# Phospholipid and sphingomyelin species in human blood plasma before arabinoxylan fiber supplementation

Blood plasma was collected at baseline, before a three-week course of escalating arabinoxylan (psyllium husk) supplementation, from healthy and insulin-resistant adults in a crossover fiber trial. Lipids were extracted with methyl tert-butyl ether and quantified against isotope-labelled internal standards by flow injection with differential ion mobility and targeted MRM. This panel covers phosphatidylcholines, phosphatidylethanolamines (including ether and plasmalogen forms), lysophospholipids and sphingomyelins.

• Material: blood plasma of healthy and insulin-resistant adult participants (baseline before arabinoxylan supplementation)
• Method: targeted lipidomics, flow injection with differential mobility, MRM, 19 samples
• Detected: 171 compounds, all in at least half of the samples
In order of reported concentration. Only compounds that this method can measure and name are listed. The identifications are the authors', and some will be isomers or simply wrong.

• PC 16:0_18:2
• PC 16:0_20:4
• PC 16:0_18:1
• PC 18:0_18:2
• SM with a 16:0 acyl chain
• SM with a 20:0 acyl chain
• PC 18:0_20:4
• PC 16:0_22:6
• SM with a 22:0 acyl chain
• PC 16:0_20:3
• PC 18:1_18:2
• SM with a 24:1 acyl chain
• LPC 16:0
• SM with a 22:1 acyl chain
• LPC 18:2
• SM with a 24:0 acyl chain
• LPC 18:0
• PC 18:0_18:1
• SM with a 18:0 acyl chain
• PC 18:0_20:3
• PC 16:0_22:5
• LPC 18:1
• PC 18:1_20:4
• PC 18:0_22:6
• PC 16:0_20:5
• PE P-18:0_20:4
• PC 18:2_18:2
• SM with a 14:0 acyl chain
• PC 16:0_16:0
• PE 18:0_18:2
• PC 18:1_18:1
• PE 18:0_20:4
• PC 16:0_18:0
• PE P-16:0_20:4
• PC 18:0_20:5
• PE P-18:1_20:4
• PC 18:2_16:1
• PE 18:0_22:6
• PE P-16:0_22:6
• PC 16:0_16:1
• PC 18:2_20:4
• PC 16:0_18:3
• PE 16:0_22:6
• PE P-18:0_22:6
• PC 18:1_20:3
• PC 18:0_22:5
• PC 16:0_20:2
• PC 18:1_16:1
• PE 18:0_18:1
• PC 16:0_22:4
• LPC 20:4
• PE P-18:0_18:2
• PC 14:0_18:2
• PC 18:1_22:6
• PE P-18:1_22:6
• PC 17:0_18:2
• PE P-16:0_18:2
• SM with a 20:1 acyl chain
• PC 14:0_18:1
• PC 14:0_20:4
• PE 18:0_20:3
• PC 17:0_20:4
• PE 16:0_20:4
• LPC 16:1
• PE P-18:1_18:2
• PC 18:1_20:5
• PE P-16:0_22:5
• PE O-18:0_20:4
• PE 16:0_18:2
• LPC 20:3
• PC 18:0_18:3
• PE O-16:0_22:6
• PC 16:0_14:0
• PC 18:2_20:3
• PC 18:0_20:2
• LPC 17:0
• PE P-18:0_20:5
• PE 18:1_20:4
• PC 18:0_22:4
• PC 17:0_18:1
• PC 20:0_18:2
• LPE 18:2
• PE O-16:0_20:4
• PE O-18:0_22:6
• PE 18:1_18:2
• PE 18:0_22:5
• PE P-18:0_18:1
• PE P-18:0_22:5
• PC 15:0_18:2
• PE P-18:0_20:3
• PC 18:0_18:0
• PC 16:0_20:1
• SM with a 26:0 acyl chain
• LPE 18:1
• PE 16:0_18:1
• PE P-16:0_18:1
• PC 18:1_22:5
• PC 17:0_20:3
• PC 18:1_18:3
• PE P-16:0_20:3
• PC 14:0_20:3
• PE 18:1_22:6
• PC 20:0_20:4
• PC 18:0_16:1
• PC 15:0_20:4
• PE P-16:0_20:5
• PE P-18:1_18:1
• LPE 16:0
• PC 15:0_18:1
• PE P-18:1_20:5
• PE 18:0_20:5
• PE 16:0_22:5
• PE P-16:0_22:4
• LPC 15:0
• SM with a 26:1 acyl chain
• PE O-18:0_18:2
• PC 14:0_22:6
• PE O-16:0_22:5
• PC 18:1_20:2
• PC 17:0_22:6
• PE P-18:1_20:3
• PE 18:0_18:0
• PE P-18:1_22:5
• PE 18:1_18:1
• LPE 18:0
• PC 18:2_20:1
• PC 18:2_20:2
• PC 18:2_18:3
• PC 20:0_18:1
• PE P-18:2_20:4
• LPE 20:4
• PC 18:2_20:5
• PE O-18:0_22:5
• PE P-18:0_22:4
• PC 18:0_20:0
• LPC 14:0
• PE 18:2_16:1
• LPC 18:3
• PE P-18:0_16:0
• PE O-16:0_18:2
• PE 16:0_20:3
• PE 18:0_22:4
• PC 20:0_14:1
• LPC 22:6
• PE O-18:0_18:1
• PE P-18:1_16:0
• LPC 20:5
• LPC 20:2
• PE 18:0_18:3
• PC 15:0_20:3
• PC 15:0_22:6
• PE O-18:0_20:3
• PE 18:0_20:2
• PC 18:0_14:0
• PE P-18:1_22:4
• PE 18:2_20:4
• PE O-18:0_20:5
• PC 18:0_20:1
• PE P-18:2_18:2
• PE O-16:0_18:1
• PE 18:1_20:3
• PE 18:1_16:1
• PE O-16:0_22:4
• PC 18:1_20:1
• LPC 22:5
• PE O-16:0_20:3
• PE 16:0_22:4
• LPC 20:1
• LPE 20:3
• PE 18:2_18:2
• PE O-18:0_16:0

Phosphatidylcholines carrying palmitate with linoleate, arachidonate or oleate dominate, as expected for lipoprotein-rich plasma, and sphingomyelin with a 16:0 chain is the leading sphingolipid. Ethanolamine plasmalogens with 20:4 or 22:6 are well represented among the PE species.